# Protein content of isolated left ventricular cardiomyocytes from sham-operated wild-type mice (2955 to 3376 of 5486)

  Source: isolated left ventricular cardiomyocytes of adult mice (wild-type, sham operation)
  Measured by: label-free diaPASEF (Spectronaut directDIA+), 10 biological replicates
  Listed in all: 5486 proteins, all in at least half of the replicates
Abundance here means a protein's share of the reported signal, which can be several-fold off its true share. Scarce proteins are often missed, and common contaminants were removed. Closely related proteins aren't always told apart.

2955. Tmem38b – Trimeric intracellular cation channel type B | 14 ppm
2956. Ogt – UDP-N-acetylglucosamine--peptide N-acetylglucosaminyltransferase 110 kDa subunit | 14 ppm
2957. Sfxn1 – Sideroflexin-1 | 14 ppm
2958. Ptpra – Receptor-type tyrosine-protein phosphatase alpha | 14 ppm
2959. Timm17b – Translocase of inner mitochondrial membrane 17b | 14 ppm
2960. Atp9a – Probable phospholipid-transporting ATPase IIA | 14 ppm
2961. Wbp2 – WW domain-binding protein 2 | 14 ppm
2962. Mtrf1 – Peptide chain release factor 1, mitochondrial | 14 ppm
2963. Synpo – Synaptopodin | 14 ppm
2964. Ctsl – Procathepsin L | 14 ppm
2965. Pon1 – Serum paraoxonase/arylesterase 1 | 14 ppm
2966. Khsrp – Far upstream element-binding protein 2 | 14 ppm
2967. Cnbp – CCHC-type zinc finger nucleic acid binding protein | 14 ppm
2968. Ybx2 – Y box protein 2 | 14 ppm
2969. Gpc6 – Glypican-6 | 14 ppm
2970. Osbpl2 – Oxysterol-binding protein-related protein 2 | 14 ppm
2971. Sec23ip – Sec23 interacting protein | 14 ppm
2972. Tex264 – Testis-expressed protein 264 homolog | 14 ppm
2973. Mrpl33 – Large ribosomal subunit protein bL33m | 14 ppm
2974. Chmp3 – Charged multivesicular body protein 3 | 14 ppm
2975. Gucy1a1 – Guanylate cyclase soluble subunit alpha-1 | 14 ppm
2976. S100a16 – Protein S100-A16 | 14 ppm
2977. Apom – Apolipoprotein M | 14 ppm
2978. Mapre3 – Microtubule-associated protein RP/EB family member 3 | 14 ppm
2979. Nhp2 – H/ACA ribonucleoprotein complex subunit 2 | 14 ppm
2980. Eif3j1 – Eukaryotic translation initiation factor 3 subunit J-A | 14 ppm
2981. Usp12 – Ubiquitin carboxyl-terminal hydrolase 12 | 14 ppm
2982. Trappc11 – Trafficking protein particle complex subunit 11 | 14 ppm
2983. Mief2 – Mitochondrial dynamics protein MID49 | 14 ppm
2984. Eif3m – Eukaryotic translation initiation factor 3 subunit M | 14 ppm
2985. Ptgs1 – Prostaglandin G/H synthase 1 | 14 ppm
2986. Cops7a – COP9 signalosome complex subunit 7a | 14 ppm
2987. Cbx5 – Chromobox protein homolog 5 | 14 ppm
2988. Macf1 – Microtubule-actin cross-linking factor 1, isoforms 1/2/3/4 | 14 ppm
2989. Ddx23 – RNA helicase | 14 ppm
2990. Agps – Alkyldihydroxyacetonephosphate synthase, peroxisomal | 14 ppm
2991. Adam17 – Disintegrin and metalloproteinase domain-containing protein 17 | 14 ppm
2992. Rmc1 – Regulator of MON1-CCZ1 complex | 14 ppm
2993. Atox1 – Copper transport protein ATOX1 | 14 ppm
2994. Man2c1 – Alpha-mannosidase 2C1 | 14 ppm
2995. Tmtc3 – Protein O-mannosyl-transferase TMTC3 | 14 ppm
2996. Stub1 – E3 ubiquitin-protein ligase CHIP | 14 ppm
2997. Gpt2 – Alanine aminotransferase 2 | 14 ppm
2998. Plxna1 – Plexin-A1 | 14 ppm
2999. Pip4p1 – Type 1 phosphatidylinositol 4,5-bisphosphate 4-phosphatase | 14 ppm
3000. Itfg1 – T-cell immunomodulatory protein | 14 ppm
3001. Eif5 – Eukaryotic translation initiation factor 5 | 14 ppm
3002. Gnpda2 – Glucosamine-6-phosphate deaminase 2 | 14 ppm
3003. Pet100 – Protein PET100 homolog, mitochondrial | 14 ppm
3004. Igfals – Insulin-like growth factor-binding protein complex acid labile subunit | 14 ppm
3005. Clcn7 – H(+)/Cl(-) exchange transporter 7 | 14 ppm
3006. Anp32e – Acidic leucine-rich nuclear phosphoprotein 32 family member E | 14 ppm
3007. Naa12 – N-terminal amino-acid N(alpha)-acetyltransferase NatA | 14 ppm
3008. S100a9 – Protein S100-A9 | 14 ppm
3009. Cyth1 – Cytohesin-1 | 14 ppm
3010. Mttp – Microsomal triglyceride transfer protein large subunit | 14 ppm
3011. Sirpa – Tyrosine-protein phosphatase non-receptor type substrate 1 | 14 ppm
3012. Htra1 – Serine protease HTRA1 | 14 ppm
3013. Mob4 – MOB-like protein phocein | 14 ppm
3014. Srp68 – Signal recognition particle subunit SRP68 | 14 ppm
3015. Acot11 – Acyl-coenzyme A thioesterase 11 | 13 ppm
3016. Gtpbp4 – GTP-binding protein 4 | 13 ppm
3017. Bax – Apoptosis regulator BAX | 13 ppm
3018. Tmem53 – Transmembrane protein 53 | 13 ppm
3019. Ninj1 – Ninjurin-1 | 13 ppm
3020. Exosc5 – Exosome complex component RRP46 | 13 ppm
3021. Adcy9 – Adenylate cyclase type 9 | 13 ppm
3022. Lyrm9 – LYR motif-containing protein 9 | 13 ppm
3023. Cobll1 – Cordon-bleu protein-like 1 | 13 ppm
3024. C1qb – Complement C1q subcomponent subunit B | 13 ppm
3025. Fut11 – GDP-fucose protein O-fucosyltransferase 4 | 13 ppm
3026. Tmem87a – Transmembrane protein 87A | 13 ppm
3027. Celf2 – CUGBP Elav-like family member 2 | 13 ppm
3028. Wdr18 – WD repeat-containing protein 18 | 13 ppm
3029. Pmm2 – Phosphomannomutase 2 | 13 ppm
3030. Exoc8 – Exocyst complex component 8 | 13 ppm
3031. Pds5b – Sister chromatid cohesion protein PDS5 homolog B | 13 ppm
3032. Rela – Transcription factor p65 | 13 ppm
3033. Ctdsp1 – Carboxy-terminal domain RNA polymerase II polypeptide A small phosphatase 1 | 13 ppm
3034. Rida – 2-iminobutanoate/2-iminopropanoate deaminase | 13 ppm
3035. Ighv2-5 – Immunoglobulin heavy variable 2-5 | 13 ppm
3036. Pcp4l1 – Purkinje cell protein 4-like protein 1 | 13 ppm
3037. Gbp3 – Guanylate-binding protein 3 | 13 ppm
3038. Psmd9 – 26S proteasome non-ATPase regulatory subunit 9 | 13 ppm
3039. Afdn – Afadin | 13 ppm
3040. Osbpl1a – Oxysterol-binding protein-related protein 1 | 13 ppm
3041. Gtf3c4 – General transcription factor 3C polypeptide 4 | 13 ppm
3042. Vps35l – VPS35 endosomal protein-sorting factor-like | 13 ppm
3043. As3mt – Arsenite methyltransferase | 13 ppm
3044. Fasn – Fatty acid synthase | 13 ppm
3045. Lgals3bp – Galectin-3-binding protein | 13 ppm
3046. Hspa2 – Heat shock-related 70 kDa protein 2 | 13 ppm
3047. Gpx8 – Probable glutathione peroxidase 8 | 13 ppm
3048. Glrx2 – Glutaredoxin-2, mitochondrial | 13 ppm
3049. Pcyox1l – Prenylcysteine oxidase 1-like | 13 ppm
3050. Mff – Mitochondrial fission factor | 13 ppm
3051. Cad – Multifunctional protein CAD | 13 ppm
3052. Selenoi – Ethanolaminephosphotransferase 1 | 13 ppm
3053. Aplp2 – Amyloid beta precursor like protein 2 | 13 ppm
3054. Lamtor2 – Ragulator complex protein LAMTOR2 | 13 ppm
3055. Ppme1 – Protein phosphatase methylesterase 1 | 13 ppm
3056. Tbk1 – Serine/threonine-protein kinase TBK1 | 13 ppm
3057. Klc1 – Kinesin light chain | 13 ppm
3058. Srsf10 – Serine/arginine-rich splicing factor 10 | 13 ppm
3059. Slc39a7 – Zinc transporter SLC39A7 | 13 ppm
3060. Ighv7-3 – Immunoglobulin heavy variable 7-3 | 13 ppm
3061. Paip1 – Polyadenylate-binding protein-interacting protein 1 | 13 ppm
3062. Usp7 – Ubiquitin carboxyl-terminal hydrolase 7 | 13 ppm
3063. Eif4h – Eukaryotic translation initiation factor 4H | 13 ppm
3064. Arhgef10l – Rho guanine nucleotide exchange factor 10-like protein | 13 ppm
3065. Glipr2 – Golgi-associated plant pathogenesis-related protein 1 | 13 ppm
3066. Snx27 – Sorting nexin-27 | 13 ppm
3067. Rap2c – Ras-related protein Rap-2c | 13 ppm
3068. Tfb2m – Dimethyladenosine transferase 2, mitochondrial | 13 ppm
3069. Pf4 – Platelet factor 4 | 13 ppm
3070. Aamdc – Mth938 domain-containing protein | 13 ppm
3071. Pfn2 – Profilin-2 | 13 ppm
3072. Fbxo6 – F-box only protein 6 | 13 ppm
3073. Qsox2 – Sulfhydryl oxidase 2 | 13 ppm
3074. Gphn – Gephyrin | 13 ppm
3075. Map7d1 – MAP7 domain-containing protein 1 | 13 ppm
3076. Asl – Argininosuccinate lyase | 13 ppm
3077. Skt – Sickle tail protein | 13 ppm
3078. U2surp – U2 snRNP-associated SURP motif-containing protein | 13 ppm
3079. Swap70 – Switch-associated protein 70 | 13 ppm
3080. Mrpl40 – Large ribosomal subunit protein mL40 | 13 ppm
3081. Lrrc1 – Leucine-rich repeat-containing protein 1 | 13 ppm
3082. Pakap – Paralemmin A kinase anchor protein | 13 ppm
3083. Vamp7 – Vesicle-associated membrane protein 7 | 13 ppm
3084. Ubxn6 – UBX domain-containing protein 6 | 13 ppm
3085. Ogfod3 – 2-oxoglutarate and iron-dependent oxygenase domain-containing protein 3 | 13 ppm
3086. Sae1 – SUMO-activating enzyme subunit 1 | 13 ppm
3087. Srm – Spermidine synthase | 13 ppm
3088. Txndc17 – Thioredoxin domain-containing protein 17 | 13 ppm
3089. Skic8 – Superkiller complex protein 8 | 13 ppm
3090. Tnik – Traf2 and NCK-interacting protein kinase | 13 ppm
3091. Supt16h – FACT complex subunit SPT16 | 13 ppm
3092. Cdk5rap3 – CDK5 regulatory subunit-associated protein 3 | 13 ppm
3093. Tap2 – Antigen peptide transporter 2 | 13 ppm
3094. Ppm1g – Protein phosphatase 1G | 13 ppm
3095. Sgce – Epsilon-sarcoglycan | 13 ppm
3096. Ppp5c – Serine/threonine-protein phosphatase 5 | 13 ppm
3097. Tsn – Translin | 13 ppm
3098. Kcnj5 – G protein-activated inward rectifier potassium channel 4 | 13 ppm
3099. Csnk1d – Casein kinase I isoform delta | 13 ppm
3100. Rpf2 – Ribosome production factor 2 homolog | 13 ppm
3101. Xpo7 – Exportin-7 | 13 ppm
3102. Mlf2 – Myeloid leukemia factor 2 | 13 ppm
3103. Mustn1 – Musculoskeletal embryonic nuclear protein 1 | 13 ppm
3104. Pspc1 – Paraspeckle component 1 | 13 ppm
3105. Plxnd1 – Plexin-D1 | 13 ppm
3106. G3bp2 – Ras GTPase-activating protein-binding protein 2 | 13 ppm
3107. Vps52 – Vacuolar protein sorting-associated protein 52 homolog | 13 ppm
3108. Atl2 – Atlastin-2 | 13 ppm
3109. Ass1 – Argininosuccinate synthase | 13 ppm
3110. Ormdl1 – ORM1-like protein 1 | 13 ppm
3111. Hpcal1 – Hippocalcin-like protein 1 | 13 ppm
3112. Tspan4 – Tetraspanin-4 | 13 ppm
3113. Pank4 – 4'-phosphopantetheine phosphatase | 13 ppm
3114. Dnajc10 – DnaJ homolog subfamily C member 10 | 13 ppm
3115. Mgme1 – Mitochondrial genome maintenance exonuclease 1 | 13 ppm
3116. Mbnl2 – Muscleblind-like protein 2 | 13 ppm
3117. Ctps2 – CTP synthase 2 | 13 ppm
3118. Gmppa – Mannose-1-phosphate guanylyltransferase regulatory subunit alpha | 13 ppm
3119. Map2k2 – Dual specificity mitogen-activated protein kinase kinase 2 | 13 ppm
3120. Ddx18 – ATP-dependent RNA helicase DDX18 | 13 ppm
3121. Wdr48 – WD repeat-containing protein 48 | 13 ppm
3122. Ccpg1 – Cell cycle progression protein 1 | 13 ppm
3123. Srp54 – Signal recognition particle subunit SRP54 | 13 ppm
3124. Casp7 – Caspase-7 | 13 ppm
3125. Nudt16l1 – Tudor-interacting repair regulator protein | 13 ppm
3126. Tmcc3 – Transmembrane and coiled-coil domain protein 3 | 13 ppm
3127. Pdlim7 – PDZ and LIM domain protein 7 | 13 ppm
3128. Top3b – DNA topoisomerase 3-beta-1 | 13 ppm
3129. Atp13a1 – Endoplasmic reticulum transmembrane helix translocase | 13 ppm
3130. Polrmt – DNA-directed RNA polymerase, mitochondrial | 13 ppm
3131. Sh3bgrl2 – SH3 domain-binding glutamic acid-rich-like protein 2 | 12 ppm
3132. Hmgcs2 – Hydroxymethylglutaryl-CoA synthase, mitochondrial | 12 ppm
3133. Ppp1r14a – Protein phosphatase 1 regulatory subunit 14A | 12 ppm
3134. Ighg3 – Ig gamma-3 chain C region | 12 ppm
3135. Pde2a – cGMP-dependent 3',5'-cyclic phosphodiesterase | 12 ppm
3136. Daam1 – Disheveled-associated activator of morphogenesis 1 | 12 ppm
3137. Phf11 – PHD finger protein 11 | 12 ppm
3138. Dpys – Dihydropyrimidinase | 12 ppm
3139. Srpk2 – SRSF protein kinase 2 | 12 ppm
3140. Nsun4 – 5-cytosine rRNA methyltransferase NSUN4 | 12 ppm
3141. Rbm14 – RNA-binding protein 14 | 12 ppm
3142. Fam136a – Protein FAM136A | 12 ppm
3143. Rab3a – Ras-related protein Rab-3A | 12 ppm
3144. Niban1 – Protein Niban 1 | 12 ppm
3145. Pgap1 – GPI inositol-deacylase | 12 ppm
3146. Vcam1 – Vascular cell adhesion protein 1 | 12 ppm
3147. Mpp1 – 55 kDa erythrocyte membrane protein | 12 ppm
3148. Fkbp7 – Peptidyl-prolyl cis-trans isomerase FKBP7 | 12 ppm
3149. Hpdl – 4-hydroxyphenylpyruvate dioxygenase-like protein | 12 ppm
3150. Mavs – Mitochondrial antiviral-signaling protein | 12 ppm
3151. Vps33b – Vacuolar protein sorting-associated protein 33B | 12 ppm
3152. Vps18 – Vacuolar protein sorting-associated protein 18 homolog | 12 ppm
3153. Gfod1 – Glucose-fructose oxidoreductase domain-containing protein 1 | 12 ppm
3154. Gba2 – Non-lysosomal glucosylceramidase | 12 ppm
3155. Prune2 – Protein prune homolog 2 | 12 ppm
3156. Glmp – Glycosylated lysosomal membrane protein | 12 ppm
3157. Cmya5 – Cardiomyopathy associated 5 | 12 ppm
3158. Dipk2a – Divergent protein kinase domain 2A | 12 ppm
3159. Numa1 – Nuclear mitotic apparatus protein 1 | 12 ppm
3160. Pabpn1 – Polyadenylate-binding protein 2 | 12 ppm
3161. Zc3hav1 – Zinc finger CCCH type, antiviral 1 | 12 ppm
3162. Rprd1b – Regulation of nuclear pre-mRNA domain-containing protein 1B | 12 ppm
3163. Scfd2 – Sec1 family domain-containing protein 2 | 12 ppm
3164. Thoc6 – THO complex subunit 6 homolog | 12 ppm
3165. Tnpo3 – Transportin-3 | 12 ppm
3166. Plpp7 – Inactive phospholipid phosphatase 7 | 12 ppm
3167. Trappc2 – Trafficking protein particle complex subunit 2 | 12 ppm
3168. Exoc5 – Exocyst complex component 5 | 12 ppm
3169. Coro1a – Coronin-1A | 12 ppm
3170. Irgm2 – Immunity-related GTPase family M protein 2 | 12 ppm
3171. Gramd4 – GRAM domain-containing protein 4 | 12 ppm
3172. Mpp2 – MAGUK p55 subfamily member 2 | 12 ppm
3173. Ociad2 – OCIA domain-containing protein 2 | 12 ppm
3174. Kcnj8 – ATP-sensitive inward rectifier potassium channel 8 | 12 ppm
3175. Mtus2 – Microtubule-associated tumor suppressor candidate 2 homolog | 12 ppm
3176. Zbed5 – Coiled-coil-helix-coiled-coil-helix domain containing 2-like | 12 ppm
3177. Sorcs2 – VPS10 domain-containing receptor SorCS2 | 12 ppm
3178. Slc25a36 – Solute carrier family 25 member 36 | 12 ppm
3179. Icmt – Protein-S-isoprenylcysteine O-methyltransferase | 12 ppm
3180. Inpp5k – Inositol polyphosphate 5-phosphatase K | 12 ppm
3181. Scfd1 – Sec1 family domain-containing protein 1 | 12 ppm
3182. Rad21 – Double-strand-break repair protein rad21 homolog | 12 ppm
3183. Pnpo – Pyridoxine-5'-phosphate oxidase | 12 ppm
3184. Pitpnb – Phosphatidylinositol transfer protein beta isoform | 12 ppm
3185. Ttll12 – Tubulin--tyrosine ligase-like protein 12 | 12 ppm
3186. Ubl3 – Ubiquitin-like protein 3 | 12 ppm
3187. Tatdn1 – Deoxyribonuclease TATDN1 | 12 ppm
3188. Dpp7 – Dipeptidyl peptidase 2 | 12 ppm
3189. Ndc1 – Nucleoporin NDC1 | 12 ppm
3190. Ahsa2 – Activator of 90 kDa heat shock protein ATPase homolog 2 | 12 ppm
3191. Hspbp1 – Hsp70-binding protein 1 | 12 ppm
3192. Tmem63a – Mechanosensitive cation channel TMEM63A | 12 ppm
3193. Lin7c – Protein lin-7 homolog C | 12 ppm
3194. Vac14 – Protein VAC14 homolog | 12 ppm
3195. Gemin5 – Gem-associated protein 5 | 12 ppm
3196. Prcp – Lysosomal Pro-X carboxypeptidase | 12 ppm
3197. Hspa13 – Heat shock 70 kDa protein 13 | 12 ppm
3198. Fkbp2 – Peptidyl-prolyl cis-trans isomerase FKBP2 | 12 ppm
3199. Nrf1 – Nrf1 protein | 12 ppm
3200. Cdk4 – Cyclin-dependent kinase 4 | 12 ppm
3201. Tjp2 – Tight junction protein 2 | 12 ppm
3202. Rnps1 – RNA-binding protein with serine-rich domain 1 | 12 ppm
3203. Nup210 – Nuclear pore membrane glycoprotein 210 | 12 ppm
3204. Nsun2 – RNA cytosine C(5)-methyltransferase NSUN2 | 12 ppm
3205. Spryd7 – SPRY domain-containing protein 7 | 12 ppm
3206. Fnta – Protein farnesyltransferase/geranylgeranyltransferase type-1 subunit alpha | 12 ppm
3207. Gbp7 – Guanylate-binding protein 7 | 12 ppm
3208. Hax1 – HCLS1-associated protein X-1 | 12 ppm
3209. Osbpl11 – Oxysterol-binding protein-related protein 11 | 12 ppm
3210. Nap1l1 – Nucleosome assembly protein 1-like 1 | 12 ppm
3211. Cops5 – COP9 signalosome complex subunit 5 | 12 ppm
3212. Rft1 – Man(5)GlcNAc(2)-PP-dolichol translocation protein RFT1 | 12 ppm
3213. Pdk3 – [Pyruvate dehydrogenase (acetyl-transferring)] kinase isozyme 3, mitochondrial | 12 ppm
3214. Gnpda1 – Glucosamine-6-phosphate deaminase 1 | 12 ppm
3215. Trim25 – E3 ubiquitin/ISG15 ligase TRIM25 | 12 ppm
3216. Sts – Steryl-sulfatase | 12 ppm
3217. Nop2 – 28S rRNA (cytosine-C(5))-methyltransferase | 12 ppm
3218. Psap – Prosaposin | 12 ppm
3219. Tbca – Tubulin-specific chaperone A | 12 ppm
3220. Lzic – Protein LZIC | 12 ppm
3221. Ube3a – Ubiquitin-protein ligase E3A | 12 ppm
3222. Supt6h – Transcription elongation factor SPT6 | 12 ppm
3223. Otub1 – Ubiquitin thioesterase OTUB1 | 12 ppm
3224. Slc25a32 – Solute carrier family 25 member 32 | 12 ppm
3225. Nploc4 – Nuclear protein localization protein 4 homolog | 12 ppm
3226. Ppa1 – Inorganic pyrophosphatase | 12 ppm
3227. Kti12 – Protein KTI12 homolog | 12 ppm
3228. P4ha2 – procollagen-proline 4-dioxygenase | 12 ppm
3229. Kank2 – KN motif and ankyrin repeat domain-containing protein 2 | 12 ppm
3230. Eea1 – Early endosome antigen 1 | 12 ppm
3231. Arfip1 – Arfaptin-1 | 12 ppm
3232. Hmox2 – Heme oxygenase 2 | 12 ppm
3233. Plxna4 – Plexin-A4 | 12 ppm
3234. Gstt1 – Glutathione S-transferase theta-1 | 12 ppm
3235. Unc119b – Protein unc-119 homolog B | 12 ppm
3236. Ablim3 – Actin-binding LIM protein 3 | 12 ppm
3237. Ddx47 – Probable ATP-dependent RNA helicase DDX47 | 12 ppm
3238. Cstf3 – Cleavage stimulation factor subunit 3 | 12 ppm
3239. Csnk1g2 – Casein kinase I isoform gamma-2 | 12 ppm
3240. Hdgfl2 – Hepatoma-derived growth factor-related protein 2 | 12 ppm
3241. Itpr2 – Inositol 1,4,5-trisphosphate-gated calcium channel ITPR2 | 12 ppm
3242. Sar1b – Small COPII coat GTPase SAR1B | 12 ppm
3243. Arfgap2 – ADP-ribosylation factor GTPase-activating protein 2 | 12 ppm
3244. Cpd – Carboxypeptidase D | 12 ppm
3245. Myo6 – Unconventional myosin-VI | 12 ppm
3246. Tgfb1i1 – Transforming growth factor beta-1-induced transcript 1 protein | 12 ppm
3247. Eri3 – ERI1 exoribonuclease 3 | 12 ppm
3248. Trim54 – Tripartite motif-containing protein 54 | 12 ppm
3249. Ccar1 – Cell division cycle and apoptosis regulator protein 1 | 12 ppm
3250. Sntb1 – Beta-1-syntrophin | 12 ppm
3251. Tollip – Toll-interacting protein | 12 ppm
3252. Casp6 – Caspase-6 | 12 ppm
3253. Celf1 – CUGBP Elav-like family member 1 | 12 ppm
3254. Myof – Myoferlin | 12 ppm
3255. Plpp1 – Phospholipid phosphatase 1 | 12 ppm
3256. Cd82 – CD82 antigen | 12 ppm
3257. Gmfb – Glia maturation factor beta | 12 ppm
3258. Jph1 – Junctophilin-1 | 12 ppm
3259. Slc25a26 – Mitochondrial S-adenosylmethionine carrier protein | 12 ppm
3260. Tpr – Nucleoprotein TPR | 12 ppm
3261. Stk39 – STE20/SPS1-related proline-alanine-rich protein kinase | 12 ppm
3262. Ces1f – Carboxylesterase 1F | 12 ppm
3263. Gfer – FAD-linked sulfhydryl oxidase ALR | 12 ppm
3264. Cemip2 – Cell surface hyaluronidase | 12 ppm
3265. Pdia5 – Protein disulfide-isomerase A5 | 12 ppm
3266. Myo18b – Myosin XVIIIb | 12 ppm
3267. Cope – Coatomer subunit epsilon | 12 ppm
3268. Urod – Uroporphyrinogen decarboxylase | 12 ppm
3269. Tecpr1 – Tectonin beta-propeller repeat-containing protein 1 | 12 ppm
3270. Slc4a4 – Electrogenic sodium bicarbonate cotransporter 1 | 12 ppm
3271. Rpa2 – Replication protein A 32 kDa subunit | 12 ppm
3272. Fgf1 – Fibroblast growth factor 1 | 12 ppm
3273. Ppp1r3a – Protein phosphatase 1 regulatory subunit 3A | 12 ppm
3274. Tcea1 – Transcription elongation factor A protein 1 | 12 ppm
3275. Supt4h1a/Supt4h1b – Transcription elongation factor SPT4-A | 12 ppm
3276. Git2 – GIT ArfGAP 2 | 12 ppm
3277. Ifi204 – Interferon-activable protein 204 | 12 ppm
3278. Gstm7 – Glutathione S-transferase Mu 7 | 12 ppm
3279. Ntn1 – Netrin-1 | 12 ppm
3280. Commd7 – COMM domain-containing protein 7 | 12 ppm
3281. Eps15 – Epidermal growth factor receptor substrate 15 | 12 ppm
3282. Man2b1 – Lysosomal alpha-mannosidase | 12 ppm
3283. Srd5a3 – Polyprenal reductase | 11 ppm
3284. Pelo – Protein pelota homolog | 11 ppm
3285. Kpna3 – Importin subunit alpha-4 | 11 ppm
3286. Edc4 – Enhancer of mRNA-decapping protein 4 | 11 ppm
3287. Fyttd1 – UAP56-interacting factor | 11 ppm
3288. Trim7 – RING-type E3 ubiquitin transferase | 11 ppm
3289. Tbcb – Tubulin-folding cofactor B | 11 ppm
3290. Lpcat1 – Lysophosphatidylcholine acyltransferase 1 | 11 ppm
3291. Isyna1 – Inositol-3-phosphate synthase 1 | 11 ppm
3292. Extl2 – Exostosin-like 2 | 11 ppm
3293. Mob2 – MOB kinase activator 2 | 11 ppm
3294. Wipi1 – WD repeat domain phosphoinositide-interacting protein 1 | 11 ppm
3295. Nt5m – 5'(3')-deoxyribonucleotidase, mitochondrial | 11 ppm
3296. Prkra – Interferon-inducible double-stranded RNA-dependent protein kinase activator A | 11 ppm
3297. Lmod1 – Leiomodin-1 | 11 ppm
3298. Mapt – Microtubule-associated protein tau | 11 ppm
3299. Akap1 – A-kinase anchor protein 1, mitochondrial | 11 ppm
3300. Srp72 – Signal recognition particle subunit SRP72 | 11 ppm
3301. Pet117 – Protein PET117 homolog, mitochondrial | 11 ppm
3302. Mbd2 – Methyl-CpG-binding domain protein 2 | 11 ppm
3303. Smarca2 – SWI/SNF-related matrix-associated actin-dependent regulator of chromatin subfamily A member 2 | 11 ppm
3304. Get1 – Guided entry of tail-anchored proteins factor 1 | 11 ppm
3305. Dusp23 – Dual specificity protein phosphatase 23 | 11 ppm
3306. Rap2b – Ras-related protein Rap-2b | 11 ppm
3307. Nek9 – Serine/threonine-protein kinase Nek9 | 11 ppm
3308. Saa3 – Serum amyloid A-3 protein | 11 ppm
3309. Zzef1 – Zinc finger ZZ-type and EF-hand domain-containing protein 1 | 11 ppm
3310. Ppip5k2 – Inositol hexakisphosphate and diphosphoinositol-pentakisphosphate kinase | 11 ppm
3311. Gmps – GMP synthase [glutamine-hydrolyzing] | 11 ppm
3312. Alg10b – Dol-P-Glc:Glc(2)Man(9)GlcNAc(2)-PP-Dol alpha-1,2-glucosyltransferase | 11 ppm
3313. Itpa – Inosine triphosphate pyrophosphatase | 11 ppm
3314. Ighg2c – Ig gamma-2A chain C region secreted form | 11 ppm
3315. Mcf2l – Mcf.2 transforming sequence-like | 11 ppm
3316. Adgrf5 – Adhesion G protein-coupled receptor F5 | 11 ppm
3317. Ap1s2 – AP complex subunit sigma | 11 ppm
3318. Aaas – Aladin | 11 ppm
3319. Arhgap17 – Rho GTPase-activating protein 17 | 11 ppm
3320. Bltp2 – Bridge-like lipid transfer protein family member 2 | 11 ppm
3321. Usp2 – Ubiquitin carboxyl-terminal hydrolase 2 | 11 ppm
3322. Erlec1 – Endoplasmic reticulum lectin 1 | 11 ppm
3323. Puf60 – Poly(U)-binding-splicing factor PUF60 | 11 ppm
3324. Ces2g – Carboxylic ester hydrolase | 11 ppm
3325. Wdr82 – WD repeat-containing protein 82 | 11 ppm
3326. Gtpbp1 – GTP-binding protein 1 | 11 ppm
3327. Arhgef17 – Rho guanine nucleotide exchange factor 17 | 11 ppm
3328. Mios – GATOR2 complex protein MIOS | 11 ppm
3329. Ppp1r12c – Protein phosphatase 1 regulatory subunit 12C | 11 ppm
3330. Ntmt1 – N-terminal Xaa-Pro-Lys N-methyltransferase 1 | 11 ppm
3331. Nfkb1 – Nuclear factor NF-kappa-B p105 subunit | 11 ppm
3332. Nans – N-acetylneuraminate-9-phosphate synthase | 11 ppm
3333. Nt5c2 – Cytosolic purine 5'-nucleotidase | 11 ppm
3334. Ripor1 – Rho family-interacting cell polarization regulator 1 | 11 ppm
3335. Golga3 – Golgi autoantigen, golgin subfamily a, 3 | 11 ppm
3336. Inpp1 – Inositol polyphosphate 1-phosphatase | 11 ppm
3337. Vamp2 – Vesicle-associated membrane protein 2 | 11 ppm
3338. Adgrl2 – Adhesion G protein-coupled receptor L2 | 11 ppm
3339. Rdh11 – Retinol dehydrogenase 11 | 11 ppm
3340. Nmi – N-myc-interactor | 11 ppm
3341. Snx12 – Sorting nexin-12 | 11 ppm
3342. Tmem214 – Transmembrane protein 214 | 11 ppm
3343. Wdr43 – WD repeat-containing protein 43 | 11 ppm
3344. Gspt1 – Eukaryotic peptide chain release factor GTP-binding subunit ERF3A | 11 ppm
3345. Gbp6 – Guanylate-binding protein 6 | 11 ppm
3346. Tkfc – Triokinase/FMN cyclase | 11 ppm
3347. Crot – Peroxisomal carnitine O-octanoyltransferase | 11 ppm
3348. Gpcpd1 – Glycerophosphocholine phosphodiesterase GPCPD1 | 11 ppm
3349. Alg14 – UDP-N-acetylglucosamine transferase subunit ALG14 | 11 ppm
3350. Otud4 – OTU domain-containing protein 4 | 11 ppm
3351. Itgb5 – Integrin beta-5 | 11 ppm
3352. Abhd3 – Phospholipase ABHD3 | 11 ppm
3353. Arfgef2 – Brefeldin A-inhibited guanine nucleotide-exchange protein 2 | 11 ppm
3354. Poglut3 – Protein O-glucosyltransferase 3 | 11 ppm
3355. Mterf3 – Transcription termination factor 3, mitochondrial | 11 ppm
3356. Tprkb – EKC/KEOPS complex subunit Tprkb | 11 ppm
3357. Hectd1 – E3 ubiquitin-protein ligase | 11 ppm
3358. Xrn1 – 5'-3' exoribonuclease 1 | 11 ppm
3359. Shmt1 – Serine hydroxymethyltransferase, cytosolic | 11 ppm
3360. Prkch – Protein kinase C eta type | 11 ppm
3361. Washc4 – WASH complex subunit 4 | 11 ppm
3362. Numb – Protein numb homolog | 11 ppm
3363. Fen1 – Flap endonuclease 1 | 11 ppm
3364. Vma21 – Vacuolar ATPase assembly integral membrane protein Vma21 | 11 ppm
3365. Mia3 – MIA SH3 domain ER export factor 3 | 11 ppm
3366. Frg1 – Protein FRG1 | 11 ppm
3367. Dcun1d2 – DCN1-like protein 2 | 11 ppm
3368. Lamtor3 – Ragulator complex protein LAMTOR3 | 11 ppm
3369. Nmt2 – Glycylpeptide N-tetradecanoyltransferase 2 | 11 ppm
3370. Sulf2 – Extracellular sulfatase Sulf-2 | 11 ppm
3371. Fam3c – Protein FAM3C | 11 ppm
3372. Xirp2 – Xin actin-binding repeat-containing protein 2 | 11 ppm
3373. Rnf123 – E3 ubiquitin-protein ligase RNF123 | 11 ppm
3374. Cwc15 – Spliceosome-associated protein CWC15 homolog | 11 ppm
3375. Susd2 – Sushi domain-containing protein 2 | 11 ppm
3376. Ext2 – Exostosin-2 | 11 ppm